**Ywhaq 14-3-3 protein theta, Rattus norvegicus [P68255]**

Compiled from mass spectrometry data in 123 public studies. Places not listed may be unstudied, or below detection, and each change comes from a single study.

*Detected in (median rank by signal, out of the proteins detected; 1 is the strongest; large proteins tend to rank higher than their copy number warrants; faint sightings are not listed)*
- cultured neuronal cells: #85 of 6300 (1 study)
- cerebral cortex: #74 of 3900 (1 study)
- spinal dorsal horn: #50 of 1700 (1 study)
- glomerulus: #110 of 6200 (1 study)
- cortical neurons: #94 of 3300 (2 studies, 85 to 100)
- lung: #130 of 5100 (3 studies, 81 to 150)
- trigeminal ganglion: #140 of 4800 (1 study)
- hippocampus: #150 of 4000 (11 studies, middle half 120 to 190)
- nucleus accumbens: #190 of 5900 (2 studies, 140 to 230)
- PC12 cells: #150 of 3600 (3 studies, 110 to 180)
- primitive heart tube: #220 of 7100 (1 study)
- brain: #150 of 3200 (9 studies, middle half 86 to 230)
- cerebellum molecular layer: #200 of 5100 (1 study)
- heart primordium: #240 of 7200 (1 study)
- ovary: #140 of 2400 (1 study)
- kidney tubules: #230 of 5900 (1 study)
- cardiac fibroblasts: #160 of 2800 (1 study)
- RCS cells: #180 of 3400 (1 study)
- testis: #170 of 3000 (4 studies, 71 to 460)
- cochlea: #140 of 2000 (1 study)
- retina: #74 of 520 (2 studies, 52 to 96)
- cerebellar white matter: #250 of 4900 (1 study)
- bronchoalveolar lavage fluid: #84 of 470 (1 study)
- spinal cord: #290 of 5500 (4 studies, 130 to 550)
- C6 cells: #130 of 1100 (2 studies, 120 to 130)
- thymus: #250 of 3800 (1 study)
- neocortex: #240 of 3300 (1 study)
- INS-1E cells: #330 of 6300 (2 studies, 280 to 380)
- neurointermediate lobe of pituitary: #390 of 7400 (2 studies, 320 to 460)
- medial prefrontal cortex: #300 of 4500 (1 study)
- astrocytes: #220 of 2200 (2 studies, 110 to 320)
- right atrium: #350 of 5700 (1 study)
- colon: #200 of 1800 (1 study)
- left atrium: #380 of 5600 (1 study)
- medial amygdala: #400 of 4500 (1 study)
- lateral septum: #370 of 3800 (1 study)
- cardiomyocytes: #370 of 3500 (4 studies, 240 to 540)
- kidney: #410 of 4000 (6 studies, 120 to 980)
- spleen: #330 of 2600 (1 study)
- periodontal ligament: #160 of 600 (1 study)
- bone marrow mesenchymal stromal cells: #580 of 7300 (1 study)
- left ventricle: #560 of 5400 (1 study)
- spermatids: #500 of 4200 (1 study)
- Sertoli cells: #520 of 4400 (1 study)
- submandibular gland: #540 of 4700 (1 study)
- NR8383 cells: #520 of 3700 (2 studies, 340 to 690)
- right ventricle: #490 of 3200 (2 studies, 470 to 510)
- cardiomyocyte-neuron co-culture: #440 of 2500 (1 study)
- visual cortex: #400 of 1900 (1 study)
- INS-1 cells: #650 of 5000 (1 study)
- frontal cortex: #740 of 5800 (2 studies, 440 to 1100)
- spermatocytes: #760 of 4300 (1 study)
- skeletal muscle: #630 of 2600 (2 studies, 360 to 900)
- heart left ventricle: #720 of 3300 (4 studies, 500 to 1700)
- oligodendrocyte precursor cells: #820 of 3400 (1 study)
- primary hepatocytes: #660 of 2200 (1 study)
- heart ventricle: #660 of 2100 (1 study)
- ependymal cells: #490 of 1100 (1 study)
- R28 cells: #950 of 4200 (1 study)
- prostate: #910 of 3900 (1 study)
- heart: #720 of 2100 (13 studies, middle half 600 to 1100)
- INS-1 832/13 cells: #910 of 3200 (1 study)
- liver: #920 of 3300 (13 studies, middle half 760 to 1100)
- urine: #840 of 1900 (1 study)
- blood: #740 of 1400 (1 study)
- biotube graft: #860 of 1600 (1 study)
- NR8383 macrophages: #820 of 1300 (1 study)
- muscle: #900 of 1400 (1 study)
- atrial cardiomyocytes: #2100 of 4400 (1 study)

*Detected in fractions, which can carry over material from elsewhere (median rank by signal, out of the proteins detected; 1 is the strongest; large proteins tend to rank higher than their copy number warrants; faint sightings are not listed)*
- INS-1E cells, cytoplasm: #90 of 6800 (1 study)
- cultured neuronal cells, culture medium: #150 of 2900 (1 study)
- prefrontal cortex, non-synaptic mitochondria: #98 of 960 (1 study)
- cultured neurons, membranes: #160 of 2300 (1 study)
- hippocampus, synaptosomes: #150 of 2100 (1 study)
- prefrontal cortex, synaptosol: #100 of 850 (1 study)
- PC12 cells, culture medium: #140 of 1600 (2 studies, 50 to 240)
- prefrontal cortex, cytosol: #130 of 1200 (2 studies)
- hippocampus, synaptoneurosomes: #290 of 3800 (1 study)
- neonatal ventricular myocytes, culture medium: #120 of 620 (1 study)
- juxtamedullary renal cortex, depleted of abundant proteins: #210 of 1500 (1 study)
- outer renal cortex, depleted of abundant proteins: #210 of 1500 (1 study)
- striatum, membranes: #300 of 2400 (1 study)
- C6 cells, culture medium: #160 of 630 (1 study)
- prefrontal cortex, synaptosomes: #290 of 1800 (1 study)
- INS-1E cells, nucleus: #1500 of 9300 (1 study)
- L6 myoblasts, membranes: #1300 of 6200 (1 study)
- frontal cortex, synaptosomes: #1400 of 6700 (1 study)
- INS-1E cells, membranes: #1800 of 9300 (1 study)

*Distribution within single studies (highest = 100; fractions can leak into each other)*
- brain 100, lung 78, testis 64, spleen 32, down to skeletal muscle 7
- testis 100, lung 94, kidney 51, skeletal muscle 28
- brain 100, testis 59, kidney 25, liver 12
- fractions of INS-1E cells: cytoplasm 100, whole 27, nucleus 6, membranes 3

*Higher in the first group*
- heart tissue of rats; myocardial infarction vs sham operation, 15 days after operation: 1.7x (n=3)

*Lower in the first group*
- colonic epithelial cells isolated from male Wistar Munich rats; bile acid diet (1% w/w, 10 days) vs control diet: 1.4x (n=5)

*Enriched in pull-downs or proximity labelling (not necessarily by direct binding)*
- anti-AKAP2 immunoprecipitations from primary rat cardiac fibroblasts; AKAP2 immunoprecipitation vs control IgG: 3.2x (n=3)
- RFP-Trap pull-downs from neonatal rat ventricular myocytes; PDE3A1-mCherry pull-down vs mCherry alone: 3.7x (n=3)
- RFP-Trap pull-downs from neonatal rat ventricular myocytes; PDE3A2-mCherry pull-down vs mCherry alone: 5.9x (n=3)

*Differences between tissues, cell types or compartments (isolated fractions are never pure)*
- Rattus norvegicus brain; synaptic vesicle fraction vs synaptosome fraction: 6.7x lower (n=3)
- Rattus norvegicus; brain vs liver: 7.3x higher (n=3)
- femoral bone tissue of rats; defect callus with scaffold vs contralateral bone, diabetic rats, 21 days: 1.7x lower (n=4)
- Rattus norvegicus INS-1E cells; cytoplasm vs total lysate: 2.7x higher (n=3)
- Rattus norvegicus INS-1E cells; membrane fraction vs total lysate: 9.8x lower (n=3)
- Rattus norvegicus INS-1E cells; nucleus vs total lysate: 4.8x lower (n=3)
- Rattus norvegicus; kidney vs lung: 2.6x lower (n=8, technical repeats)
- Rattus norvegicus; kidney vs liver: 2x higher (n=3)
- Rattus norvegicus; liver vs brain: 11x lower (n=8, technical repeats)
- Rattus norvegicus; lung vs kidney: 1.7x higher (n=4)
- Rattus norvegicus; leg muscle vs kidney: 1.7x lower (n=4)
- Rattus norvegicus; testis vs liver, both fresh frozen: 8.9x higher (n=4)
- Rattus norvegicus; testis vs kidney: 2x higher (n=4)
- Rattus norvegicus; testis vs liver: 4.6x higher (n=3)